Neurospora crassa NCU09182 Stress responsive A/B barrel domain-containing protein

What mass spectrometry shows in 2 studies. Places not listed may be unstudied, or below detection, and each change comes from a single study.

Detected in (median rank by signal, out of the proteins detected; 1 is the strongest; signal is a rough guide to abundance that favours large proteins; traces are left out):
cultured cells  #1000 of 3600 (1 study)
mycelium  #1400 of 3600 (1 study)
conidia  #1600 of 3600 (1 study)